**Ap3m2 AP-3 complex subunit mu-2, Mus musculus**

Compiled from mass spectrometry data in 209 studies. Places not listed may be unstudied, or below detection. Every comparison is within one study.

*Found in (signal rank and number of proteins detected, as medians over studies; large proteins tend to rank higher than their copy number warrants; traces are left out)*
  cultured hippocampal neurons; rank 820 of 4400 (1 study)
  thalamus; rank 1300 of 8800 (1 study)
  midbrain; rank 970 of 5100 (1 study)
  nucleus accumbens; rank 930 of 3600 (2 studies, 910 to 950)
  hippocampal neurons; rank 1400 of 8000 (1 study)
  cerebral cortex; rank 1100 of 5000 (13 studies, middle half 1000 to 1400)
  corpus callosum; rank 1200 of 5100 (2 studies, 910 to 1500)
  neural retina; rank 1300 of 6200 (2 studies, 1300 to 1400)
  prefrontal cortex; rank 1300 of 5600 (4 studies, 900 to 1500)
  spinal cord macrophages; rank 1600 of 8400 (1 study)
  cortical neurons; rank 1300 of 5200 (8 studies, middle half 970 to 2400)
  hippocampus; rank 1200 of 4300 (41 studies, middle half 1000 to 1600)
  striatum; rank 1300 of 5100 (9 studies, middle half 1000 to 1400)
  brainstem; rank 1400 of 5000 (2 studies, 1100 to 1700)
  dentate gyrus; rank 1200 of 3800 (2 studies, 900 to 1500)
  brain; rank 1400 of 4700 (40 studies, middle half 1100 to 1800)
  cortex; rank 1200 of 3400 (4 studies, 810 to 2300)
  retina; rank 1300 of 3800 (12 studies, middle half 1100 to 1500)
  olfactory bulb; rank 1300 of 3600 (3 studies, 1100 to 2100)
  primary neurons; rank 2000 of 9200 (1 study)
  cerebellum; rank 1400 of 4500 (10 studies, middle half 1200 to 1600)
  ventral tegmental area; rank 1300 of 3200 (1 study)
  spinal cord; rank 1300 of 3300 (5 studies, 1100 to 2600)
  nucleus pulposus; rank 1600 of 4300 (1 study)
  medial prefrontal cortex; rank 1200 of 2400 (1 study)
  motor cortex; rank 1100 of 2100 (1 study)
  hypothalamus; rank 1500 of 3600 (8 studies, middle half 1000 to 1700)
  frontal cortex; rank 1900 of 5400 (2 studies, 1800 to 2100)
  forebrain excitatory neurons; rank 1900 of 4700 (1 study)
  mixed forebrain culture; rank 1700 of 3300 (1 study)
  hippocampal CA pyramidal cell layer; rank 1800 of 3800 (1 study)
  cortico-hippocampal neurons; rank 1800 of 3800 (1 study)
  cortical neurons (Mus musculus with West Nile virus); rank 2400 of 4800 (1 study)
  RAW264.7 cells; rank 2200 of 4000 (2 studies, 1400 to 3000)
  neocortex; rank 2500 of 5100 (1 study)
  Purkinje cells; rank 1800 of 2600 (1 study)
  cultured microglia; rank 3000 of 7000 (1 study)
  dentate gyrus granule cell layer; rank 2400 of 3700 (1 study)
  microglia; rank 3000 of 6000 (6 studies, 1300 to 4300)
  brain endothelial cells; rank 3300 of 7200 (1 study)
  subcutaneous adipose tissue; rank 3700 of 8700 (1 study)
  visceral adipose tissue; rank 3900 of 8700 (1 study)
  mini-oocytes; rank 3300 of 6000 (1 study)
  testis; rank 3100 of 5200 (1 study)
  dorsal root ganglion; rank 4200 of 8800 (2 studies, 3700 to 4600)
  pancreatic islets; rank 4100 of 8500 (2 studies, 3200 to 5000)
  embryonic fibroblasts; rank 4200 of 8800 (3 studies, 2000 to 5000)
  spinal cord stem cell cultures; rank 3200 of 4900 (1 study)
  pluripotent stem cells; rank 4000 of 7000 (1 study)
  liver; rank 3900 of 6800 (3 studies, 2900 to 5000)
  IMG microglial cells; rank 4300 of 8100 (1 study)
  kidney; rank 4400 of 8200 (2 studies, 3600 to 5100)
  spleen; rank 4400 of 8100 (5 studies, 2500 to 5500)
  brown adipose tissue; rank 3900 of 6300 (2 studies, 2800 to 5100)
  lung; rank 4600 of 8500 (4 studies, 4100 to 5700)
  NIH-3T3 cells; rank 4100 of 6800 (1 study)
  kidney glomerulus; rank 4800 of 8800 (1 study)
  CD8+ T cells; rank 4300 of 6900 (2 studies, 4300 to 4400)
  thoracic aorta; rank 4900 of 7900 (1 study)
  ML-1 cells; rank 4600 of 7000 (1 study)
  forebrain; rank 4800 of 7600 (1 study)
  MIN6 cells; rank 5400 of 8300 (1 study)

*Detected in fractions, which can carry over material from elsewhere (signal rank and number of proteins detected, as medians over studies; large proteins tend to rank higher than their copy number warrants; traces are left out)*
  cortical neuron neurites, neurites; rank 550 of 4500 (1 study)
  hippocampus, cytosol; rank 870 of 7800 (1 study)
  cerebral cortex, cytosol; rank 1000 of 8200 (1 study)
  cerebral cortex, synaptoneurosomes; rank 1100 of 8600 (1 study)
  cerebral cortex, synaptosomes; rank 1100 of 8100 (1 study)
  hippocampus, synaptosomes; rank 1100 of 6600 (2 studies, 990 to 1300)
  striatum, synaptosomes; rank 1300 of 7800 (1 study)
  cortical neuron soma, soma; rank 1100 of 5800 (1 study)
  retina, membranes; rank 1100 of 4200 (1 study)
  inferior colliculus, synaptosome-enriched P2 fraction; rank 1200 of 4700 (1 study)

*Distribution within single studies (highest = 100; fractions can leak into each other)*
  brain 100, kidney 32, liver 25
  cultured microglia 100, microglia 38, BV-2 cells 8
  brain 100, liver 21, kidney 20
  brain 100, spleen 18, lung 17, subcutaneous white adipose tissue 16, down to large intestine 8
  dorsal spinal cord 100, dorsal root ganglion 30, sciatic nerve 27

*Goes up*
  splenic follicular B cells from mice, sorted and activated in culture with anti-IgM and IL-4 for 24 h; Myc knockout vs control: 1.6× (n=3)
  cytoplasmic fraction of bone marrow cells from INR leukemic mice co-cultured with bone marrow endothelial cells; Compound 27 Elovl1 inhibitor (5 days) vs vehicle: 1.9× (n=3)
  membrane fraction of bone marrow cells from INR leukemic mice co-cultured with bone marrow endothelial cells; Compound 27 Elovl1 inhibitor (7 days) vs vehicle: 2.2× (n=3)
  brain of C57BL/6J mice; 4 weeks vs 1 week of age: 1.6× (n=9)
  mouse EPP2 pancreatic cancer cells with doxycycline-induced Cas9; Elp3 knockout vs control, both DMSO: 1.7× (n=5)
  mouse EPP2 pancreatic cancer cells with doxycycline-induced Cas9; 50 nM rapamycin (40 h) vs DMSO in control cells: 1.5× (n=5)
  mouse EPP2 pancreatic cancer cells with doxycycline-induced Cas9; Ctu1 knockout vs control, both with 50 nM rapamycin: 1.6× (n=5)
  mouse EPP2 pancreatic cancer cells with doxycycline-induced Cas9; Elp3 knockout vs control, both with 50 nM rapamycin: 1.7× (n=5); this study has 2 more such comparisons
  mouse kidney medullary (KM) cells; ethanol vs untreated, in Bbs4 knockout cells: quantified only in Bbs4 KO EtOH (n=3)
  mouse macrophages in culture; Neisseria OMVs (50 µg/mL, 24 h) vs PBS: 1.6× (n=3)
  oocyte-like cells (mini-oocytes) induced in culture from mouse embryonic stem cells vs fully grown oocytes collected from ovaries of mice; 4F mini-oocytes (day 21) vs in vivo fully grown oocytes: 2.2× (n=3)
  oocyte-like cells (mini-oocytes) induced in culture from mouse embryonic stem cells vs fully grown oocytes collected from ovaries of mice; 8F mini-oocytes (day 21) vs in vivo fully grown oocytes: 2.8× (n=3)
  oocytes isolated from mouse ovaries; postnatal day 5 vs day 2: 3× (n=6)
  pancreatic islets of female mice; beta-cell Vps41 knockout vs floxed control: 1.9× (n=3)

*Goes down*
  splenic CD23+ B cells from mice, purified and stimulated in vitro; TLR9 ligand added vs none, in wild-type B cells stimulated with anti-IgM and anti-CD40: 1.4× (n=4)
  splenic CD23+ B cells from mice, purified and stimulated in vitro; TLR9 ligand added vs none, in Rock1 knockout B cells stimulated with anti-IgM and anti-CD40: 1.5× (n=4)
  B cells purified from lymph nodes of adult C57BL/6 mice; anti-CD40 + IL-4 (40 h) vs naive: 4.7× (n=3)
  B cells purified from lymph nodes of adult C57BL/6 mice; anti-IgM (40 h) vs naive: 9.8× (n=3)
  B cells purified from lymph nodes of adult C57BL/6 mice; anti-IgM + anti-CD40 (40 h) vs naive: 13× (n=3)
  B cells purified from lymph nodes of adult C57BL/6 mice; anti-IgM + anti-CD40 + IL-4 (40 h) vs naive: 5.6× (n=3)
  B cells purified from lymph nodes of adult C57BL/6 mice; anti-IgM + IL-4 (40 h) vs naive: 5.8× (n=3)
  CD8+ T cells from wild-type mice; CD3/CD28 stimulation for 48 h vs not stimulated, Foxk1 knockout: 5.3× (n=4)
  immortalized adult-derived mouse microglial (IMG) cells; Kdm5b knockout pool vs wild type, both with LPS for 24 h: 1.7× (n=3)
  mouse MBEC4 brain microvascular endothelial cells; low arginine vs normal arginine medium, both with DMSO: quantified only in DMSO control (n=3)
  oocytes isolated from mouse ovaries; postnatal day 15 vs day 10: 3.5× (n=6)
  YFP-high sorted Purkinje neurons of mice; Mfn2 knockout vs control, at 8 weeks: 2.4× (n=3)
  sorted male germ cells from mouse testis; zygotene vs leptotene spermatocytes: 3× (n=3)
  sorted male germ cells from mouse testis; early diplotene vs late pachytene spermatocytes: quantified only in Late pachytene (n=3)

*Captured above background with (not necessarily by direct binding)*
  anti-AP-2 alpha and control IgG immunoprecipitates from cerebellum of 8-week-old wild-type mice; AP-2 alpha immunoprecipitation vs control IgG immunoprecipitation: quantified only in AP-2 alpha IP (n=4)
  Cplx4 peptide affinity purifications from detergent extracts of adult mouse retina; wild-type Cplx4 peptide pull-down vs SNARE-binding-deficient mutant Cplx4 peptide pull-down: 3.6× (n=6, technical repeats)

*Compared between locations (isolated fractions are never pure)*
  Mus musculus; isolated brain endothelial cells vs full brain tissue: 62× lower (n=4)
  Mus musculus; cerebellum vs frontal cortex: 1.5× lower (n=8)
  Mus musculus; dorsal spinal cord vs dorsal root ganglia: 3.3× higher (n=6)
  Mus musculus; kidney vs brain: 3.2× lower (n=2)
  Mus musculus; kidney vs brain: 5× lower (n=2)
  Mus musculus; liver vs brain: 4× lower (n=2)
  Mus musculus; liver vs brain: 4.9× lower (n=2)